Trypanosoma cruzi Calpain-like cysteine peptidase, putative (Tc00.1047053509003.30)

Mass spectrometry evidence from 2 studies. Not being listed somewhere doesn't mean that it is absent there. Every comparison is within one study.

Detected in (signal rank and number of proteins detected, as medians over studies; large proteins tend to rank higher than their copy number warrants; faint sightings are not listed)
  epimastigotes	#39 of 7500 (1 study)
  trypomastigotes	#110 of 3400 (1 study)
  cultured cells	#140 of 1900 (1 study)
  cultured cells	#250 of 1900 (1 study)
  amastigotes	#1500 of 4700 (1 study)

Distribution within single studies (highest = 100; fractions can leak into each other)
  epimastigotes 100, trypomastigotes 47, amastigotes 3

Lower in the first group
  amastigote vs epimastigote stage — Trypanosoma cruzi CL Brener parasites — 37x (n=8)